Title: Rattus norvegicus C1qbp (Complement component 1 Q subcomponent-binding protein, mitochondrial)

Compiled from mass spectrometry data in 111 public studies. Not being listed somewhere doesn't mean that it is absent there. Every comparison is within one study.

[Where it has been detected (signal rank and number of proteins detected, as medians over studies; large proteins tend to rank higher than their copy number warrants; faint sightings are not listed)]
* atrial cardiomyocytes: no. 130 of 4400 (1 study)
* primary hepatocytes: no. 180 of 2200 (1 study)
* left ventricle: no. 290 of 5400 (1 study)
* medial amygdala: no. 290 of 4500 (1 study)
* cerebral cortex: no. 290 of 3900 (1 study)
* spleen: no. 270 of 2600 (1 study)
* bone marrow mesenchymal stromal cells: no. 480 of 7300 (1 study)
* cardiomyocytes: no. 340 of 3500 (4 studies, 200 to 980)
* heart ventricle: no. 270 of 2100 (1 study)
* ovary: no. 290 of 2400 (1 study)
* cultured neuronal cells: no. 480 of 6300 (1 study)
* NR8383 cells: no. 470 of 6000 (1 study)
* cardiac fibroblasts: no. 340 of 2800 (1 study)
* kidney tubules: no. 500 of 5900 (1 study)
* RCS cells: no. 380 of 3400 (1 study)
* heart left ventricle: no. 390 of 3300 (5 studies, 180 to 1200)
* glomerulus: no. 530 of 6200 (1 study)
* left atrium: no. 540 of 5600 (1 study)
* right atrium: no. 550 of 5700 (1 study)
* cortical neurons: no. 430 of 3300 (2 studies, 270 to 580)
* spinal cord: no. 560 of 5500 (4 studies, 380 to 1900)
* heart: no. 380 of 2100 (14 studies, middle half 230 to 540)
* C6 cells: no. 240 of 770 (1 study)
* astrocytes: no. 420 of 2200 (2 studies, 280 to 560)
* heart primordium: no. 810 of 7200 (1 study)
* hippocampus: no. 640 of 4200 (10 studies, middle half 510 to 1100)
* right ventricle: no. 570 of 3200 (2 studies, 330 to 810)
* kidney: no. 650 of 4000 (6 studies, 250 to 850)
* spinal dorsal horn: no. 450 of 1700 (1 study)
* brain: no. 650 of 3300 (8 studies, middle half 350 to 760)
* skeletal muscle: no. 610 of 2600 (2 studies, 370 to 840)
* lung: no. 860 of 5100 (3 studies, 660 to 1300)
* neocortex: no. 700 of 3300 (1 study)
* liver: no. 700 of 3000 (14 studies, middle half 590 to 950)
* primitive heart tube: no. 1100 of 7100 (1 study)
* INS-1E cells: no. 1100 of 6300 (2 studies, 700 to 1500)
* neurointermediate lobe of pituitary: no. 1200 of 7400 (2 studies)
* submandibular gland: no. 930 of 4700 (1 study)
* retina: no. 370 of 690 (1 study)
* muscle: no. 540 of 1400 (1 study)
* R28 cells: no. 950 of 4200 (1 study)
* INS-1 832/13 cells: no. 860 of 3200 (1 study)
* visual cortex: no. 690 of 1900 (1 study)
* colon: no. 670 of 1800 (1 study)
* frontal cortex: no. 1300 of 5800 (2 studies, 800 to 1800)
* lateral septum: no. 1100 of 3800 (1 study)
* ependymal cells: no. 600 of 1100 (1 study)
* INS-1 cells: no. 1300 of 5000 (1 study)
* cerebellar white matter: no. 1300 of 4900 (1 study)
* nucleus accumbens: no. 1400 of 5900 (2 studies, 190 to 2600)
* PC12 cells: no. 1100 of 3700 (2 studies, 130 to 2100)
* cochlea: no. 870 of 2000 (1 study)
* cerebellum molecular layer: no. 1500 of 5100 (1 study)
* cardiomyocyte-neuron co-culture: no. 1100 of 2500 (1 study)
* medial prefrontal cortex: no. 1500 of 4500 (1 study)
* testis: no. 1400 of 3000 (4 studies, 840 to 1600)
* thymus: no. 1900 of 3800 (1 study)
* trigeminal ganglion: no. 2800 of 4800 (1 study)

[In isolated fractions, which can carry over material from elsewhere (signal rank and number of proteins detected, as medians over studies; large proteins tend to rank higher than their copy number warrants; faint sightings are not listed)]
* INS-1E cells, membranes: no. 280 of 9300 (1 study)
* juxtamedullary renal cortex, depleted of abundant proteins: no. 160 of 1500 (1 study)
* outer renal cortex, depleted of abundant proteins: no. 160 of 1500 (1 study)
* INS-1E cells, nucleus: no. 530 of 9300 (1 study)
* PC12 cells, culture medium: no. 220 of 1200 (1 study)
* prefrontal cortex, synaptosomes: no. 320 of 1800 (1 study)
* spermatids, manchette: no. 320 of 1700 (1 study)
* prefrontal cortex, non-synaptic mitochondria: no. 250 of 960 (1 study)
* kidney, mitochondria: no. 230 of 810 (1 study)
* hippocampus, synaptoneurosomes: no. 530 of 3800 (1 study)
* striatum, membranes: no. 420 of 2400 (1 study)
* cardiomyocytes, membranes and myofilaments: no. 400 of 1500 (1 study)
* hippocampus, synaptosomes: no. 540 of 2100 (1 study)
* frontal cortex, synaptosomes: no. 1300 of 6700 (1 study)
* liver, microsomes: no. 1200 of 5400 (1 study)

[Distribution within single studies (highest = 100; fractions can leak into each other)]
* left ventricle 100, right atrium 33, left atrium 25, right ventricle 21
* heart 100, brain 63, kidney 52, liver 46, down to testis 12
* kidney 100, skeletal muscle 55, lung 31, testis 25
* fractions of INS-1E cells: membranes 100, nucleus 93, whole 37, cytoplasm 1

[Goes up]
* angiotumoroid (tumor cells plus microvascular fragments) vs tumor cell spheroid, in angiotumoroids of primary rat breast tumor cells co-cultured with adipose-derived microvascular fragments in low-attachment culture vs spheroids of primary rat breast tumor cells grown in low-attachment culture: 1.9× (n=4)
* ATG5 knockout vs wild type, in rat PC12 cells (total cell lysate): quantified only in ATG5 KO (n=3)
* Torin1 vs untreated, wild type, in rat RCS chondrosarcoma cells: 1.7× (n=4)

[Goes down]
* VAMP7 knockout vs wild type, in secreted proteins in the culture medium of rat PC12 cells: 4.5× (n=3)

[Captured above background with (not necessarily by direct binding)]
* biotinylated (+H2O2) vs non-activated (-H2O2) Cavβ2b-APEX2 pull-down, in streptavidin pull-downs from adult rat cardiomyocytes expressing Cavβ2b-V5-APEX2, treated with biotin-phenol: quantified only in with H2O2 (n=3)
* UV crosslinking vs no UV, after pacSph labelling, in streptavidin pull-downs of pacSph-labelled sphingolipid-protein complexes from Sgpl1-knockout rat Ins1E cells: 3× (n=4, technical repeats)

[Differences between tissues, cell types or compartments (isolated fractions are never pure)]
* cytoplasm vs total lysate, in Rattus norvegicus INS-1E cells: 55× lower (n=3)
* membrane fraction vs total lysate, in Rattus norvegicus INS-1E cells: 2.2× higher (n=3)
* nucleus vs total lysate, in Rattus norvegicus INS-1E cells: 2.2× higher (n=3)
* kidney vs lung, in Rattus norvegicus: 3.6× higher (n=8, technical repeats)
* left atrium vs left ventricle, in heart tissue of rats: 3× lower (n=3)
* lung vs kidney, in Rattus norvegicus: 3.4× lower (n=4)
* skeletal muscle vs liver, both fresh frozen, in Rattus norvegicus: 1.7× higher (n=4)
* skeletal muscle vs heart, in Rattus norvegicus: 2.4× lower (n=8, technical repeats)
* leg muscle vs kidney, in Rattus norvegicus: 1.7× lower (n=4)
* testis vs kidney, in Rattus norvegicus: 3.8× lower (n=4)